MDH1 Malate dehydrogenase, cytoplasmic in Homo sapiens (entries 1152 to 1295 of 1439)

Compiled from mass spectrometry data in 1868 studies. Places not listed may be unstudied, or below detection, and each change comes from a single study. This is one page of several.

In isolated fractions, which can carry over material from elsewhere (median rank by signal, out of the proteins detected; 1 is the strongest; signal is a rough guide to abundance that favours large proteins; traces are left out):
- neuroblastoma xenograft, plasma membrane: rank 480 of 4300 (1 study)
- mesenchymal stem cells, culture medium: rank 230 of 950 (1 study)
- ascites, extracellular vesicles: rank 400 of 2900 (1 study)
- 16HBE14o- cells, microvesicles (Homo sapiens with Mycobacteroides abscessus): rank 510 of 4500 (1 study)
- cerebrospinal fluid, depleted of abundant proteins: rank 210 of 750 (3 studies, 190 to 300)
- blood plasma, depleted of abundant proteins: rank 420 of 3000 (3 studies, 390 to 1400)
- RPE1 cells, DNA-protein cross-links: rank 370 of 2200 (1 study)
- saliva, extracellular vesicles: rank 270 of 1100 (1 study)
- leukocyte- and platelet-rich fibrin, culture medium: rank 240 of 900 (1 study)
- COLO 205 cells, extracellular vesicles: rank 370 of 2100 (1 study)
- HCT116 cells, cytoplasm: rank 440 of 3000 (2 studies, 140 to 740)
- HBEC34-KT cells, culture medium: rank 300 of 1400 (1 study)
- stomach, ultrafiltrate below 10 kDa: rank 330 of 1700 (1 study)
- pancreatic cancer cell lines, cell surface: rank 490 of 3600 (1 study)
- ASC52telo cells, extracellular vesicles: rank 510 of 3700 (1 study)
- SW1573 cells, culture medium: rank 260 of 970 (1 study)
- H1703 cells, culture medium: rank 280 of 1100 (1 study)
- MHCC97L cells, culture medium: rank 280 of 1100 (1 study)
- HEK293 cells, nucleoplasm: rank 520 of 3700 (2 studies, 300 to 750)
- 16HBE14o- cells, extracellular vesicles: rank 290 of 1200 (1 study)
- virions (Human betaherpesvirus 5 with Homo sapiens): rank 410 of 2300 (2 studies, 330 to 500)
- PANC-1 cells, extracellular vesicles: rank 440 of 2500 (1 study)
- BJ fibroblasts, protein aggregates: rank 340 of 1500 (1 study)
- HCT116 cells, nucleus: rank 520 of 3500 (1 study)
- HEK293T cells, microsomes: rank 700 of 6400 (1 study)
- umbilical vein endothelial cells, mitochondria: rank 470 of 2900 (1 study)
- MDA-MB-231 cells, sheddome supernatant: rank 400 of 2100 (1 study)
- fibroblasts, mitochondria-enriched membranes: rank 490 of 3100 (1 study)
- BJAB cells, cell surface: rank 270 of 940 (1 study)
- SUIT-2 cells, culture medium: rank 380 of 1900 (1 study)
- MCF-12F cells, mitochondria: rank 410 of 2100 (1 study)
- MDA-MB-231 cells, mitochondria: rank 410 of 2100 (1 study)
- DOK cells, migrasomes: rank 430 of 2300 (1 study)
- HIPEC cells, extracellular vesicles (Homo sapiens with Human betaherpesvirus 5): rank 430 of 2300 (1 study)
- bone marrow, extracellular vesicles: rank 280 of 950 (1 study)
- skeletal muscle, mitochondria-enriched fraction: rank 310 of 1100 (1 study)
- HCT116 cells, membranes: rank 520 of 3100 (2 studies, 500 to 540)
- IMR-5 cells, plasma membrane: rank 630 of 4500 (1 study)
- Ewing sarcoma xenograft tumors, plasma membrane (Homo sapiens with Mus musculus): rank 410 of 1800 (1 study)
- U2OS cells, mitochondrial membranes: rank 580 of 3600 (1 study)
- NGP cells, plasma membrane: rank 710 of 5500 (1 study)
- HEK293F cells, sucrose cushion pellet: rank 430 of 2000 (1 study)
- H2228 cells, culture medium: rank 350 of 1300 (1 study)
- aorta, anion exchange late peak: rank 340 of 1200 (1 study)
- HIPEC cells, extracellular vesicles: rank 470 of 2200 (1 study)
- SH-SY5Y cells, mitochondria: rank 540 of 3000 (1 study)
- induced pluripotent stem cells, mitochondria-enriched membranes: rank 570 of 3300 (1 study)
- PC-3 cells, membranes: rank 700 of 4600 (1 study)
- HUVEC, extracellular matrix deposit: rank 430 of 1700 (1 study)
- T47D cells, mitochondria: rank 480 of 2100 (1 study)
- retinal pigment epithelium, mitochondria-enriched fraction: rank 680 of 4100 (1 study)
- SU-DHL-5 cells, chromatin: rank 620 of 3400 (1 study)
- Expi293F cells, extracellular vesicles: rank 570 of 2900 (1 study)
- iPSC-derived cardiomyocytes, culture medium: rank 420 of 1500 (1 study)
- MCF-7 cells, extracellular vesicles: rank 500 of 2100 (3 studies, 190 to 650)
- kidney tubulointerstitium, cellular fraction: rank 490 of 2000 (1 study)
- BEAS-2B cells, nucleus: rank 670 of 3600 (1 study)
- NLF cells, plasma membrane: rank 750 of 4300 (1 study)
- HEK293T cells, mitochondria: rank 600 of 2700 (2 studies, 460 to 740)
- LNCaP cells, extracellular vesicles: rank 730 of 3800 (1 study)
- liver, low-speed pellet: rank 730 of 3600 (1 study)
- MDA-MB-231 cells, membranes: rank 800 of 4300 (1 study)
- 16HBE14o- cells, microvesicles: rank 760 of 3800 (1 study)
- AC16 cells, extracellular vesicles: rank 560 of 2000 (1 study)
- SH-SY5Y cells, plasma membrane: rank 860 of 4600 (1 study)
- liver, microsomes: rank 810 of 3800 (1 study)
- N/TERT keratinocytes, cell surface: rank 740 of 2800 (1 study)
- cerebral cortex, microvessels: rank 1100 of 6100 (1 study)
- K562 cells, lysosomes: rank 870 of 3700 (1 study)
- NCCIT cells, membranes: rank 850 of 3400 (1 study)
- K562 cells, mitochondria insoluble fraction: rank 760 of 2700 (1 study)
- SK-N-BE(2)-C cells, plasma membrane: rank 1000 of 4900 (1 study)
- HEK293F cells, microsomes: rank 910 of 3500 (1 study)
- HEK293T cells, lysosomes: rank 810 of 2700 (1 study)
- naive pluripotent stem cells, chromatin: rank 1200 of 5600 (1 study)
- T128 cells, cell surface: rank 830 of 2800 (1 study)
- metastatic melanoma tissue, extracellular vesicles: rank 1200 of 6000 (1 study)
- SK-N-AS cells, plasma membrane: rank 1100 of 4400 (1 study)
- K562 cells, lysosomal insoluble fraction: rank 1000 of 3600 (1 study)
- HEK293F cells, nucleus: rank 1200 of 5100 (1 study)
- glioblastoma cells, mitochondria-associated membranes: rank 2200 of 7500 (1 study)

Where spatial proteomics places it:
- cytosol: U2OS cells, Flp-In 293 cells, HFFF2 cells, HEK293 cells, SGBS adipocytes, SGBS preadipocytes, THP-1 cells, iNeurons, HaCaT cells, iPSC-CMs, CFBE41o- cells, A549 cells
- cytoplasm: MRC-5 cells, fibroblasts, liver, HCT116 cells

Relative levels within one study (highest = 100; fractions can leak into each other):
- HCC1599 cells 100, HCC2157 cells 75, MDA-MB-468 cells 69, HCC1937 cells 68, down to BT-549 cells 51
- hepatocytes 100, Kupffer cells 43, hepatic stellate cells 26, liver sinusoidal endothelial cells 23
- induced pluripotent stem cells 100, HT-29 cells 60, RKO cells 55
- MM1 cells 100, Mono-Mac-6 cells 77, PL-21 cells 77, OCI-AML2 cells 74, down to ML-2 cells 29
- SK-MEL-1 cells 100, G-361 cells 97, SH-4 cells 66, SK-MEL-3 cells 49, down to RPMI-7951 cells 29
- COG-LL-394h cells 100, MN-60 cells 80, COG-LL-356h cells 72, CCRF-HSB-2 cells 70, down to Jurkat cells 40
- TT cells 100, COR-L24 cells 81, KYSE-270 cells 15, SU.86.86 cells 14
- striatum 100, spinal cord 91, subplate 79, lateral ganglionic eminence 60, down to dorsal subventricular zone 41
- fractions of trophectoderm stem cells: extracellular vesicles 100, whole 55, nanovesicles 11
- adipocytes 100, white adipose tissue 62, stromal vascular fraction 17
- SNU-182 cells 100, PLC/PRF/5 cells 96, Hep3B cells 76, HepG2 cells 67, down to HuH-1 cells 31
- NCI-H2030 cells 100, SK-MEL-2 cells 72, K562 cells 68, LPS141 cells 67, down to NCI-H1975 cells 34
- U266 cells extracellular vesicles 100, MM.1S cells extracellular vesicles 88, H929 cells extracellular vesicles 16
- CaOV3 cells 100, A2780 cells 80, KURAMOCHI cells 74, SK-OV-3 cells 69, down to ES-2 cells 42
- red blood cells 100, reticulocytes 61, bone marrow reticulocytes 32
- fractions of neural stem cells: cytosol 100, whole 93, nucleus 24
- fractions of HEK293T cells: whole 100, microsomes 75, REEP5-positive ER membrane vesicles 45
- fractions of aorta: whole extract 100, anion exchange late peak 48, anion exchange early peak 43
- fractions of aorta: heparin cation exchange peak 100, whole extract 37, anion exchange late peak 13
- fractions of MDA-MB-231 cells: large extracellular vesicles 100, motile vesicles 54, blebbisomes 46, small extracellular vesicles 16

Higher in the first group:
- actinomycin D + nutlin-3a vs untreated [human A549 lung carcinoma cells (lysate)]: 2.2× (n=3)
- about 31-33 weeks vs about 20 weeks of gestation [albumin-depleted amniotic fluid from pregnant women]: 1.3× (n=7)
- 24 h after induction vs uninduced, both DMSO vehicle [chromatin fraction of human BLaER1 cells]: 1.6× (n=3)
- activated platelet-rich plasma vs platelet-poor plasma [blood plasma fractions of elderly patients after depletion of abundant proteins]: 12× (n=32)
- SARS-CoV-2 infection (24 h) vs mock [human Calu-3 cells]: 2.7× (n=3)
- directed maturation protocol vs serum-free protocol [human pluripotent stem cell-derived cardiac organoids]: 1.8× (n=4)
- day 70 vs day 0 of differentiation [human cerebral organoids derived from stem cells]: 1.5× (n=4)
- day 120 vs day 0 of differentiation [human cerebral organoids derived from stem cells]: 1.6× (n=4)
- 1% blood spike-in vs no blood [cerebrospinal fluid from human donors]: 2.7× (n=4)
- neurons vs neural progenitor cells [cortical neurons differentiated from human induced pluripotent stem cells vs neural progenitor cells differentiated from human induced pluripotent stem cells]: 1.6× (n=6)
- cortical organoids (IDMA medium) vs undifferentiated iPSCs [10-week cortical organoids differentiated from human induced pluripotent stem cells vs human induced pluripotent stem cells (UCLiOO017-A-1 line)]: 1.6× (n=3)
- cortical organoids (BrainPhys medium) vs undifferentiated iPSCs [10-week cortical organoids differentiated from human induced pluripotent stem cells vs human induced pluripotent stem cells (UCLiOO017-A-1 line)]: 1.7× (n=3)
- 120 days of differentiation vs undifferentiated stem cells [human neocortex-derived neuroepithelial stem cell cultures]: 1.8× (n=2)
- rosiglitazone vs solvent control [adipocytes differentiated in culture from stromal vascular fraction cells of human subcutaneous adipose tissue]: 3.5× (n=7)
- 3D bioreactor vs 2D plate culture, exomeres [conditioned medium of human DiFi colorectal cancer cells]: 2.3× (n=3)
- 3D bioreactor vs 2D plate culture, supermeres [conditioned medium of human DiFi colorectal cancer cells]: 2.2× (n=3)
- gefitinib-resistant HCC827/GR vs parental HCC827 [human HCC827 lung adenocarcinoma cells]: 2× (n=3)
- MRPS31 knockout vs wild type [human HEK293 cells]: 2× (n=4)
- TSPAN2 overexpression vs CD63 overexpression [extracellular vesicles from human HEK-293T cells]: 2.3× (n=3)
- 5 µM tebufenpyrad (24 h) vs DMSO solvent control [culture medium of differentiated human HepaRG cells]: 1.7× (n=3)
- 10 µM tebufenpyrad (24 h) vs DMSO solvent control [culture medium of differentiated human HepaRG cells]: 1.9× (n=3)
- day 12 of HC3X differentiation vs day 0 undifferentiated [human induced pluripotent stem cells undergoing hepatogenic differentiation]: 1.7× (n=4)
- day 20 of HC3X differentiation vs day 0 undifferentiated [human induced pluripotent stem cells undergoing hepatogenic differentiation]: 1.9× (n=4)
- PSTK knockout vs wild type, both treated with BSO [human HT-1080 cells]: 1.6× (n=5)
- ionizing radiation-induced senescence vs proliferating cells [human hTERT RPE-1 retinal pigment epithelial cells]: 1.5× (n=4)
- day 40 neurons vs undifferentiated iPSCs [human iPSC-derived NGN2-induced glial-free excitatory neurons (igNeurons) differentiated from iPSCs]: 2.2× (n=3)
- day 60 vs day 5 of maturation, wild type [human iPSC-derived cardiomyocytes]: 7.7× (n=3)
- day 60 vs day 5 of maturation, cTnC D65A mutant [human iPSC-derived cardiomyocytes]: 4.4× (n=3)
- day 14 of neuronal differentiation vs undifferentiated iPSCs [human KOLF2.1J iPSCs differentiated into neurons in culture]: 1.6× (n=5)
- day 21 of neuronal differentiation vs undifferentiated iPSCs [human KOLF2.1J iPSCs differentiated into neurons in culture]: 2× (n=5)
- day 28 of neuronal differentiation vs undifferentiated iPSCs [human KOLF2.1J iPSCs differentiated into neurons in culture]: 2.4× (n=5)
- apical-out suspension culture vs Matrigel culture, both in differentiation medium for 6 days [human jejunal enteroids derived from adult stem cells]: 1.6× (n=4)
- ATP6V1E1 knockdown vs non-targeting control [lysosomes isolated by Lyso-IP from human K562 CRISPRi cells (total lysosomal extract)]: 2.2× (n=3)
- differentiation day 4 (96 h) vs proliferating myoblasts (day -1) [immortalized human KM155C25 skeletal muscle satellite cells]: 1.4× (n=3)
- hepatocellular carcinoma vs intrahepatic cholangiocarcinoma on normal liver [fresh-frozen tumour tissue from patients with liver or bile duct cancers]: 1.8× (n=6)
- M1 macrophages vs monocytes [monocyte-derived myeloid cells from healthy human blood donors vs monocytes from healthy human blood donors]: 1.6× (n=3)
- M2 macrophages vs monocytes [monocyte-derived myeloid cells from healthy human blood donors vs monocytes from healthy human blood donors]: 2.3× (n=3)
- co-culture with neural progenitor cells vs spheroids alone [human MCF-7 breast cancer cells FACS-sorted from 3D spheroids]: 1.3× (n=4)
- palbociclib (7 days) vs DMSO [serum-free culture medium of human MDA-MB-231 breast cancer cells]: 1.4× (n=3)
- WEHI-092 (6 h) vs DMSO [human MDA-MB-231 breast cancer cells]: 1.5× (n=5)